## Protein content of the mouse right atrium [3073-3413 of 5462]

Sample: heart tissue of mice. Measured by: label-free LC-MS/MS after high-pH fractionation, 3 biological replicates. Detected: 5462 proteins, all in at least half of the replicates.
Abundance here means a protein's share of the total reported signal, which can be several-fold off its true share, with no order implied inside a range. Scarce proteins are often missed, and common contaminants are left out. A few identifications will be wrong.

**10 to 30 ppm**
- Abcg2 (ATP-binding cassette, sub-family G (WHITE), member 2) [ENSMUSP00000031822]
- Actr3b (Actin-related protein 3B) [Q641P0]
- Adamtsl2 (ADAMTS-like protein 2) [Q7TSK7]
- Adcy6 (adenylate cyclase 6) [ENSMUSP00000093939]
- Adi1 (Acireductone dioxygenase) [Q99JT9]
- Adissp (Adipose-secreted signaling protein) [Q9D1K7]
- Adnp (Activity-dependent neuroprotector homeobox protein) [Q9Z103]
- Adss2 (Adenylosuccinate synthetase isozyme 2) [P46664]
- Aif1l (Allograft inflammatory factor 1-like) [Q9EQX4]
- Akt1s1 (Proline-rich AKT1 substrate 1) [Q9D1F4]
- Amy1 (Alpha-amylase 1) [P00687]
- Angptl2 (Angiopoietin-related protein 2) [Q9R045]
- Anks1a (Ankyrin repeat and SAM domain-containing protein 1A) [P59672]
- Apod (Apolipoprotein D) [P51910]
- Arfgap3 (ADP-ribosylation factor GTPase activating protein 3) [ENSMUSP00000064893]
- Arfgef2 (Brefeldin A-inhibited guanine nucleotide-exchange protein 2) [A2A5R2]
- Arhgef2 (Rho guanine nucleotide exchange factor 2) [Q60875]
- Asb2 (Ankyrin repeat and SOCS box protein 2) [Q8K0L0]
- Atg3 (Ubiquitin-like-conjugating enzyme ATG3) [Q9CPX6]
- Aup1 (Lipid droplet-regulating VLDL assembly factor AUP1) [P70295]
- Bclaf1 (Bcl-2-associated transcription factor 1) [Q8K019]
- C1qb (Complement C1q subcomponent subunit B) [P14106]
- Cacnb2 (Voltage-dependent L-type calcium channel subunit beta-2) [Q8CC27]
- Camk2a (Calcium/calmodulin-dependent protein kinase type II subunit alpha) [P11798]
- Card19 (Caspase recruitment domain-containing protein 19) [Q9D1I2]
- Caskin2 (Caskin-2) [Q8VHK1]
- Cd200 (CD200 antigen) [ENSMUSP00000130518]
- Cd300lg (CMRF35-like molecule 9) [Q1ERP8]
- Cdc37l1 (Hsp90 co-chaperone Cdc37-like 1) [Q9CZP7]
- Cdh11 (Cadherin-11) [P55288]
- Cdkn2c (Cyclin-dependent kinase 4 inhibitor C) [Q60772]
- Cert1 (Ceramide transfer protein) [Q9EQG9]
- Chmp1b2 (Charged multivesicular body protein 1B2) [Q9CQD4]
- Chmp2b (Charged multivesicular body protein 2b) [Q8BJF9]
- Chmp3 (Charged multivesicular body protein 3) [Q9CQ10]
- Chrm2 (Muscarinic acetylcholine receptor M2) [Q9ERZ4]
- Ciao3 (Cytosolic iron-sulfur assembly component 3) [Q7TMW6]
- Clcc1 (chloride channel CLIC-like 1) [ENSMUSP00000102224]
- Coasy (Bifunctional coenzyme A synthase) [Q9DBL7]
- Cog5 (Conserved oligomeric Golgi complex subunit 5) [Q8C0L8]
- Col4a1 (Collagen alpha-1(IV) chain) [P02463]
- Colgalt1 (Procollagen galactosyltransferase 1) [Q8K297]
- Commd1 (COMM domain-containing protein 1) [Q8K4M5]
- Cpne5 (Copine-5) [Q8JZW4]
- Crkl (Crk-like protein) [P47941]
- Crot (Peroxisomal carnitine O-octanoyltransferase) [Q9DC50]
- Cuta (Protein CutA) [Q9CQ89]
- Cyria (CYFIP-related Rac1 interactor A) [Q8BHZ0]
- Dbn1 (Drebrin) [Q9QXS6]
- Dcaf11 (DDB1- and CUL4-associated factor 11) [Q91VU6]
- Ddah1 (N(G),N(G)-dimethylarginine dimethylaminohydrolase 1) [Q9CWS0]
- Ddx42 (ATP-dependent RNA helicase DDX42) [Q810A7]
- Dnajb1 (DnaJ homolog subfamily B member 1) [Q9QYJ3]
- Dnajb6 (DnaJ homolog subfamily B member 6) [O54946]
- Dnajc28 (DnaJ homolog subfamily C member 28) [Q8VCE1]
- Dock7 (dedicator of cytokinesis 7) [ENSMUSP00000030286]
- Dpy30 (Protein dpy-30 homolog) [Q99LT0]
- Dr1 (Protein Dr1) [Q91WV0]
- Drap1 (Dr1-associated corepressor) [Q9D6N5]
- Dtd1 (D-aminoacyl-tRNA deacylase 1) [Q9DD18]
- Dusp23 (Dual specificity protein phosphatase 23) [Q6NT99]
- Eefsec (Selenocysteine-specific elongation factor) [Q9JHW4]
- Efemp2 (epidermal growth factor-containing fibulin-like extracellular matrix protein 2) [ENSMUSP00000064719]
- Ehhadh (Peroxisomal bifunctional enzyme) [Q9DBM2]
- Eif1ax (Eukaryotic translation initiation factor 1A, X-chromosomal) [Q8BMJ3]
- Eif2b2 (Translation initiation factor eIF2B subunit beta) [Q99LD9]
- Eif2b5 (Translation initiation factor eIF2B subunit epsilon) [Q8CHW4]
- Eif2s3y (Eukaryotic translation initiation factor 2 subunit 3, Y-linked) [Q9Z0N2]
- Eif4ebp1 (Eukaryotic translation initiation factor 4E-binding protein 1) [Q60876]
- Eif4g3 (eukaryotic translation initiation factor 4 gamma, 3) [ENSMUSP00000081233]
- Elac2 (Zinc phosphodiesterase ELAC protein 2) [Q80Y81]
- Endod1 (Endonuclease domain-containing 1 protein) [Q8C522]
- ENSMUSG00000090066 (Uncharacterized protein C4orf54 homolog) [E0CYV9]
- Epdr1 (Mammalian ependymin-related protein 1) [Q99M71]
- Ergic1 (Endoplasmic reticulum-Golgi intermediate compartment protein 1) [Q9DC16]
- Ewsr1 (RNA-binding protein EWS) [Q61545]
- Exoc1 (exocyst complex component 1) [ENSMUSP00000109121]
- Exoc2 (Exocyst complex component 2) [Q9D4H1]
- Exoc3 (Exocyst complex component 3) [Q6KAR6]
- Exoc4 (Exocyst complex component 4) [O35382]
- Exoc7 (Exocyst complex component 7) [O35250]
- Fam234a (Protein FAM234A) [Q8C0Z1]
- Fau (Ubiquitin-like FUBI-ribosomal protein eS30 fusion protein) [P62862]
- Fbxo6 (F-box only protein 6) [Q9QZN4]
- Fnbp1 (Formin-binding protein 1) [Q80TY0]
- Fubp3 (far upstream element (FUSE) binding protein 3) [ENSMUSP00000053474]
- Fxyd1 (Phospholemman) [Q9Z239]
- Gak (cyclin G associated kinase) [ENSMUSP00000036705]
- Gap43 (Neuromodulin) [P06837]
- Gatad2b (Transcriptional repressor p66-beta) [Q8VHR5]
- Gatc (Glutamyl-tRNA(Gln) amidotransferase subunit C, mitochondrial) [Q8CBY0]
- Gfpt2 (Glutamine--fructose-6-phosphate aminotransferase [isomerizing] 2) [Q9Z2Z9]
- Gga2 (ADP-ribosylation factor-binding protein GGA2) [Q6P5E6]
- Ggps1 (Geranylgeranyl pyrophosphate synthase) [Q9WTN0]
- Ghdc (GH3 domain-containing protein) [Q99J23]
- Gnai3 (Guanine nucleotide-binding protein G(i) subunit alpha-3) [Q9DC51]
- Gnl1 (Guanine nucleotide-binding protein-like 1) [P36916]
- Gns (N-acetylglucosamine-6-sulfatase) [Q8BFR4]
- Gopc (golgi associated PDZ and coiled-coil motif containing) [ENSMUSP00000101115]
- Gpihbp1 (Glycosylphosphatidylinositol-anchored high density lipoprotein-binding protein 1) [Q9D1N2]
- Gstt2 (Glutathione S-transferase theta-2) [Q61133]
- Gtf2f1 (General transcription factor IIF subunit 1) [Q3THK3]
- Gucy1a1 (Guanylate cyclase soluble subunit alpha-1) [Q9ERL9]
- Habp4 (hyaluronic acid binding protein 4) [ENSMUSP00000021929]
- Hars2 (Histidine--tRNA ligase, mitochondrial) [Q99KK9]
- Hbq1b (hemoglobin, theta 1B) [ENSMUSP00000098936]
- Hdac1 (Histone deacetylase 1) [O09106]
- Hdac6 (Protein deacetylase HDAC6) [Q9Z2V5]
- Hook1 (Protein Hook homolog 1) [Q8BIL5]
- Ica1 (Islet cell autoantigen 1) [P97411]
- Icam2 (Intercellular adhesion molecule 2) [P35330]
- Ilvbl (2-hydroxyacyl-CoA lyase 2) [Q8BU33]
- Ipo9 (importin 9) [ENSMUSP00000036093]
- Itgb2 (integrin beta 2) [ENSMUSP00000000299]
- Itgb5 (integrin beta 5) [ENSMUSP00000069416]
- Jak1 (Janus kinase 1) [ENSMUSP00000099842]
- Kank1 (KN motif and ankyrin repeat domains 1) [E9Q238]
- Kcmf1 (E3 ubiquitin-protein ligase KCMF1) [Q80UY2]
- Kcnj11 (potassium inwardly rectifying channel, subfamily J, member 11) [ENSMUSP00000136002]
- Kif2a (Kinesin-like protein KIF2A) [P28740]
- Lamtor2 (Ragulator complex protein LAMTOR2) [Q9JHS3]
- Lancl1 (Glutathione S-transferase LANCL1) [O89112]
- Ldah (RIKEN cDNA 1110057K04 gene) [ENSMUSP00000042285]
- Lrrfip2 (leucine rich repeat (in FLII) interacting protein 2) [ENSMUSP00000035078]
- Lsm3 (U6 snRNA-associated Sm-like protein LSm3) [P62311]
- Lsp1 (Lymphocyte-specific protein 1) [P19973]
- Ltbp1 (Latent-transforming growth factor beta-binding protein 1) [Q8CG19]
- Lyrm9 (LYR motif-containing protein 9) [Q3UN90]
- Mad1l1 (Mitotic spindle assembly checkpoint protein MAD1) [Q9WTX8]
- Maged1 (Melanoma-associated antigen D1) [Q9QYH6]
- Magi3 (membrane associated guanylate kinase, WW and PDZ domain containing 3) [ENSMUSP00000112934]
- Maip1 (m-AAA protease-interacting protein 1, mitochondrial) [Q8BHE8]
- Man2c1 (Alpha-mannosidase 2C1) [Q91W89]
- Mark2 (MAP/microtubule affinity-regulating kinase 2) [ENSMUSP00000131684]
- Masp1 (Mannan-binding lectin serine protease 1) [P98064]
- Mfge8 (Lactadherin) [P21956]
- Mgst3 (Glutathione S-transferase 3, mitochondrial) [Q9CPU4]
- Mical3 ([F-actin]-monooxygenase MICAL3) [Q8CJ19]
- Mien1 (Migration and invasion enhancer 1) [Q9CQ86]
- Mon2 (Protein MON2 homolog) [Q80TL7]
- Mrpl54 (Large ribosomal subunit protein mL54) [Q9CPW3]
- Mrpl57 (Large ribosomal subunit protein mL63) [Q9CQF8]
- Mrps2 (Small ribosomal subunit protein uS2m) [Q924T2]
- Mrps33 (Small ribosomal subunit protein mS33) [Q9D2R8]
- Mtg1 (Mitochondrial ribosome-associated GTPase 1) [Q8R2R6]
- Mtus1 (mitochondrial tumor suppressor 1) [ENSMUSP00000091252]
- Mul1 (Mitochondrial ubiquitin ligase activator of NFKB 1) [Q8VCM5]
- Myadm (Myeloid-associated differentiation marker) [O35682]
- Myl9 (Myosin regulatory light polypeptide 9) [Q9CQ19]
- Nes (Nestin) [Q6P5H2]
- Nfib (Nuclear factor 1 B-type) [P97863]
- Nsdhl (Sterol-4-alpha-carboxylate 3-dehydrogenase, decarboxylating) [Q9R1J0]
- Nsun2 (RNA cytosine C(5)-methyltransferase NSUN2) [Q1HFZ0]
- Nudt21 (Cleavage and polyadenylation specificity factor subunit 5) [Q9CQF3]
- Nudt7 (Peroxisomal coenzyme A diphosphatase NUDT7) [Q99P30]
- Nup37 (Nucleoporin Nup37) [Q9CWU9]
- Nup62 (Nuclear pore glycoprotein p62) [Q63850]
- Optn (Optineurin) [Q8K3K8]
- Osbpl9 (oxysterol binding protein-like 9) [ENSMUSP00000124370]
- Oxr1 (Oxidation resistance protein 1) [Q4KMM3]
- P4ha2 (procollagen-proline, 2-oxoglutarate 4-dioxygenase (proline 4-hydroxylase), alpha II polypeptide) [ENSMUSP00000019050]
- Pafah1b3 (Platelet-activating factor acetylhydrolase IB subunit alpha1) [Q61205]
- Papss2 (Bifunctional 3'-phosphoadenosine 5'-phosphosulfate synthase 2) [O88428]
- Parp12 (Protein mono-ADP-ribosyltransferase PARP12) [Q8BZ20]
- Parp3 (Protein mono-ADP-ribosyltransferase PARP3) [Q3ULW8]
- Pbdc1 (Protein PBDC1) [Q9D0B6]
- Pde1c (Dual specificity calcium/calmodulin-dependent 3',5'-cyclic nucleotide phosphodiesterase 1C) [Q64338]
- Pet100 (Protein PET100 homolog, mitochondrial) [P0DJE0]
- Pgghg (Protein-glucosylgalactosylhydroxylysine glucosidase) [Q8BP56]
- Pi4ka (phosphatidylinositol 4-kinase, catalytic, alpha polypeptide) [ENSMUSP00000036162]
- Pkia (cAMP-dependent protein kinase inhibitor alpha) [P63248]
- Pla2g4a (Cytosolic phospholipase A2) [P47713]
- Plaat3 (Phospholipase A and acyltransferase 3) [Q8R3U1]
- Plcd3 (1-phosphatidylinositol 4,5-bisphosphate phosphodiesterase delta-3) [Q8K2J0]
- Plekho2 (Pleckstrin homology domain-containing family O member 2) [Q8K124]
- Plin2 (Perilipin-2) [P43883]
- Pltp (Phospholipid transfer protein) [P55065]
- Ppcs (Phosphopantothenate--cysteine ligase) [Q8VDG5]
- Ppm1k (Protein phosphatase Mn(2+)-dependent 1K) [Q8BXN7]
- Ppp1cc (Serine/threonine-protein phosphatase PP1-gamma catalytic subunit) [P63087]
- Ppp1r11 (protein phosphatase 1, regulatory (inhibitor) subunit 11) [ENSMUSP00000047202]
- Ppp1r3d (protein phosphatase 1, regulatory subunit 3D) [ENSMUSP00000061402]
- Pptc7 (Protein phosphatase PTC7 homolog) [Q6NVE9]
- Prkab1 (5'-AMP-activated protein kinase subunit beta-1) [Q9R078]
- Prkab2 (5'-AMP-activated protein kinase subunit beta-2) [Q6PAM0]
- Prkag1 (5'-AMP-activated protein kinase subunit gamma-1) [O54950]
- Prkar2b (cAMP-dependent protein kinase type II-beta regulatory subunit) [P31324]
- Prkcd (Protein kinase C delta type) [P28867]
- Prkra (Interferon-inducible double-stranded RNA-dependent protein kinase activator A) [Q9WTX2]
- Prmt5 (protein arginine N-methyltransferase 5) [ENSMUSP00000023873]
- Prpf3 (U4/U6 small nuclear ribonucleoprotein Prp3) [Q922U1]
- Prpf40a (PRP40 pre-mRNA processing factor 40 homolog A (yeast)) [ENSMUSP00000075655]
- Prps2 (Ribose-phosphate pyrophosphokinase 2) [Q9CS42]
- Psmb8 (Proteasome subunit beta type-8) [P28063]
- Ptcd2 (Pentatricopeptide repeat-containing protein 2, mitochondrial) [Q8R3K3]
- Ptk2b (PTK2 protein tyrosine kinase 2 beta) [ENSMUSP00000106750]
- Ptpn1 (Tyrosine-protein phosphatase non-receptor type 1) [P35821]
- Pycr2 (Pyrroline-5-carboxylate reductase 2) [Q922Q4]
- Rab3b (Ras-related protein Rab-3B) [Q9CZT8]
- Rabac1 (Prenylated Rab acceptor protein 1) [Q9Z0S9]
- Rabep2 (Rab GTPase-binding effector protein 2) [Q91WG2]
- Rabgap1 (Rab GTPase-activating protein 1) [A2AWA9]
- Ralgapb (Ral GTPase activating protein, beta subunit (non-catalytic)) [ENSMUSP00000105111]
- Rftn1 (Raftlin) [Q6A0D4]
- Rin3 (Ras and Rab interactor 3) [P59729]
- Rnaset2b (ribonuclease T2B) [ENSMUSP00000137303]
- Rnf14 (E3 ubiquitin-protein ligase RNF14) [Q9JI90]
- Rnf213 (ring finger protein 213) [ENSMUSP00000091429]
- Rnmt (mRNA cap guanine-N(7) methyltransferase) [Q9D0L8]
- RO60 (RNA-binding protein Ro60) [O08848]
- Sco2 (Protein SCO2 homolog, mitochondrial) [Q8VCL2]
- Scoc (Short coiled-coil protein) [Q78YZ6]
- Scrib (Protein scribble homolog) [Q80U72]
- Sdcbp (Syntenin-1) [O08992]
- Sdf4 (45 kDa calcium-binding protein) [Q61112]
- Sec23b (Protein transport protein Sec23B) [Q9D662]
- Sephs1 (Selenide, water dikinase 1) [Q8BH69]
- Sepsecs (O-phosphoseryl-tRNA(Sec) selenium transferase) [Q6P6M7]
- Serf2/Serf1 (Small EDRK-rich factor 2) [P84102]
- Sf3a2 (splicing factor 3a, subunit 2) [ENSMUSP00000117160]
- Sgpl1 (Sphingosine-1-phosphate lyase 1) [Q8R0X7]
- Slc27a4 (Long-chain fatty acid transport protein 4) [Q91VE0]
- Slfn5 (Schlafen family member 5) [Q8CBA2]
- Smarcb1 (SWI/SNF-related matrix-associated actin-dependent regulator of chromatin subfamily B member 1) [Q9Z0H3]
- Smchd1 (Structural maintenance of chromosomes flexible hinge domain-containing protein 1) [Q6P5D8]
- Smim12 (Small integral membrane protein 12) [Q78RX3]
- Smpd2 (Sphingomyelin phosphodiesterase 2) [O70572]
- Snrnp40 (U5 small nuclear ribonucleoprotein 40 kDa protein) [Q6PE01]
- Snrpc (U1 small nuclear ribonucleoprotein C) [Q62241]
- Spcs3 (Signal peptidase complex subunit 3) [Q6ZWQ7]
- Sqstm1 (Sequestosome-1) [Q64337]
- Srpk2 (serine/arginine-rich protein specific kinase 2) [ENSMUSP00000085734]
- Ssr1 (Translocon-associated protein subunit alpha) [Q9CY50]
- Stau1 (staufen (RNA binding protein) homolog 1 (Drosophila)) [ENSMUSP00000104861]
- Steap4 (Metalloreductase STEAP4) [Q923B6]
- Stk38l (Serine/threonine-protein kinase 38-like) [Q7TSE6]
- Stt3a (Dolichyl-diphosphooligosaccharide--protein glycosyltransferase subunit STT3A) [P46978]
- Stx16 (Syntaxin-16) [Q8BVI5]
- Surf4 (Surfeit locus protein 4) [Q64310]
- Tango6 (Transport and Golgi organization protein 6 homolog) [Q8C3S2]
- Taok1 (Serine/threonine-protein kinase TAO1) [Q5F2E8]
- Tapbp (TAP binding protein) [ENSMUSP00000025161]
- Tbcel (Tubulin-specific chaperone cofactor E-like protein) [Q8C5W3]
- Tcof1 (Treacle protein) [O08784]
- Thbd (Thrombomodulin) [P15306]
- Them6 (Protein THEM6) [Q80ZW2]
- Thnsl1 (Threonine synthase-like 1) [Q8BH55]
- Timm10b (Mitochondrial import inner membrane translocase subunit Tim10 B) [Q9WV96]
- Tm9sf4 (Transmembrane 9 superfamily member 4) [Q8BH24]
- Trappc11 (Trafficking protein particle complex subunit 11) [B2RXC1]
- Trappc5 (Trafficking protein particle complex subunit 5) [Q9CQA1]
- Trim63 (tripartite motif-containing 63) [ENSMUSP00000101501]
- Trmt10c (tRNA methyltransferase 10 homolog C) [Q3UFY8]
- Tsc22d2 (TSC22 domain family protein 2) [E9Q7M2]
- Tsnax (Translin-associated protein X) [Q9QZE7]
- Ttc1 (Tetratricopeptide repeat protein 1) [Q91Z38]
- U2surp (U2 snRNP-associated SURP motif-containing protein) [Q6NV83]
- Uaca (uveal autoantigen with coiled-coil domains and ankyrin repeats) [ENSMUSP00000062047]
- Ubap2 (Ubiquitin-associated protein 2) [Q91VX2]
- Ube2r2 (Ubiquitin-conjugating enzyme E2 R2) [Q6ZWZ2]
- Ubr1 (E3 ubiquitin-protein ligase UBR1) [O70481]
- Ubxn4 (UBX domain protein 4) [ENSMUSP00000027592]
- Vti1b (vesicle transport through interaction with t-SNAREs 1B) [ENSMUSP00000057462]
- Washc2 (WASH complex subunit 2) [Q6PGL7]
- Wdr77 (Methylosome protein WDR77) [Q99J09]
- Wdsub1 (WD repeat, SAM and U-box domain-containing protein 1) [Q9D0I6]
- Xrn2 (5'-3' exoribonuclease 2) [Q9DBR1]
- Zbtb20 (Zinc finger and BTB domain-containing protein 20) [Q8K0L9]
- Zw10 (Centromere/kinetochore protein zw10 homolog) [O54692]

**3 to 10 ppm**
- AI182371 (expressed sequence AI182371) [ENSMUSP00000037754]
- Alpk2 (Alpha-protein kinase 2) [Q91ZB0]
- Ankrd28 (Serine/threonine-protein phosphatase 6 regulatory ankyrin repeat subunit A) [Q505D1]
- Arhgap17 (Rho GTPase-activating protein 17) [Q3UIA2]
- Arl8b (ADP-ribosylation factor-like protein 8B) [Q9CQW2]
- Atpaf2 (ATP synthase mitochondrial F1 complex assembly factor 2) [Q91YY4]
- Bsdc1 (BSD domain-containing protein 1) [Q80Y55]
- C1qc (Complement C1q subcomponent subunit C) [Q02105]
- Casd1 (N-acetylneuraminate (7)9-O-acetyltransferase) [Q7TN73]
- Cd59a (CD59A glycoprotein) [O55186]
- Chmp5 (Charged multivesicular body protein 5) [Q9D7S9]
- Cox19 (Cytochrome c oxidase assembly protein COX19) [Q8K0C8]
- Ehd3 (EH domain-containing protein 3) [Q9QXY6]
- Eif2b1 (Translation initiation factor eIF2B subunit alpha) [Q99LC8]
- Eral1 (GTPase Era, mitochondrial) [Q9CZU4]
- F11r (Junctional adhesion molecule A) [O88792]
- Fmod (Fibromodulin) [P50608]
- Gm20521 (predicted gene 20521) [ENSMUSP00000117229]
- Gp9 (Platelet glycoprotein IX) [O88186]
- Hdac5 (histone deacetylase 5) [ENSMUSP00000102770]
- Hdhd3 (Haloacid dehalogenase-like hydrolase domain-containing protein 3) [Q9CYW4]
- Hexb (Beta-hexosaminidase subunit beta) [P20060]
- Irf3 (Interferon regulatory factor 3) [P70671]
- Itga9 (Integrin alpha-9) [B8JK39]
- Jchain (Immunoglobulin J chain) [P01592]
- Limd1 (LIM domain-containing protein 1) [Q9QXD8]
- Luc7l3 (Luc7-like protein 3) [Q5SUF2]
- Macf1 (microtubule-actin crosslinking factor 1) [ENSMUSP00000119600]
- Maged2 (melanoma antigen, family D, 2) [ENSMUSP00000026302]
- Mbnl2 (Muscleblind-like protein 2) [Q8C181]
- Mettl26 (Methyltransferase-like 26) [Q9DCS2]
- Mrpl21 (Large ribosomal subunit protein bL21m) [Q9D1N9]
- Mrpl23 (Large ribosomal subunit protein uL23m) [O35972]
- Mrps12 (Small ribosomal subunit protein uS12m) [O35680]
- Mtr (Methionine synthase) [A6H5Y3]
- Nars2 (Asparaginyl-tRNA synthetase) [Q8BGV0]
- Nck1 (SH2/SH3 adapter protein Nck1) [Q99M51]
- Numb (Protein numb homolog) [Q9QZS3]
- Nup205 (nucleoporin 205) [ENSMUSP00000039656]
- Pkn2 (Serine/threonine-protein kinase N2) [Q8BWW9]
- Pofut2 (GDP-fucose protein O-fucosyltransferase 2) [Q8VHI3]
- Polr2a (DNA-directed RNA polymerase II subunit RPB1) [P08775]
- Ppp1r21 (Protein phosphatase 1 regulatory subunit 21) [Q3TDD9]
- Pros1 (Vitamin K-dependent protein S) [Q08761]
- Ptpn12 (Tyrosine-protein phosphatase non-receptor type 12) [P35831]
- Pum1 (Pumilio homolog 1) [Q80U78]
- Rab22a (Ras-related protein Rab-22A) [P35285]
- Raf1 (RAF proto-oncogene serine/threonine-protein kinase) [Q99N57]
- Rasgrp2 (RAS guanyl-releasing protein 2) [Q9QUG9]
- Rbfox1 (RNA binding protein fox-1 homolog 1) [Q9JJ43]
- Rmdn2 (Regulator of microtubule dynamics protein 2) [Q8BSE0]
- Rmdn3 (Regulator of microtubule dynamics protein 3) [Q3UJU9]
- Sars2 (Serine--tRNA ligase, mitochondrial) [Q9JJL8]
- Sdhaf2 (Succinate dehydrogenase assembly factor 2, mitochondrial) [Q8C6I2]
- Sdsl (Serine dehydratase-like) [Q8R238]
- Sfxn1 (Sideroflexin-1) [Q99JR1]
- Smim8 (Small integral membrane protein 8) [Q9CQQ0]
- Srgap2 (SLIT-ROBO Rho GTPase-activating protein 2) [Q91Z67]
- Srsf4 (serine/arginine-rich splicing factor 4) [ENSMUSP00000061474]
- Stat5a (Signal transducer and activator of transcription 5A) [P42230]
- Stat6 (Signal transducer and transcription activator 6) [P52633]
- Stk26 (Serine/threonine-protein kinase 26) [Q99JT2]
- Stxbp6 (syntaxin binding protein 6 (amisyn)) [ENSMUSP00000112551]
- Tcn2 (Transcobalamin-2) [O88968]
- Tmem30a (Cell cycle control protein 50A) [Q8VEK0]
- Tomm40l (Mitochondrial import receptor subunit TOM40B) [Q9CZR3]
- Trappc13 (Trafficking protein particle complex subunit 13) [Q3TIR1]
- Triap1 (TP53-regulated inhibitor of apoptosis 1) [Q9D8Z2]
- Ubfd1 (Ubiquitin domain-containing protein UBFD1) [Q78JW9]
- Ubxn7 (UBX domain protein 7) [ENSMUSP00000110804]
- Wasl (Actin nucleation-promoting factor WASL) [Q91YD9]
- Yif1b (Protein YIF1B) [Q9CX30]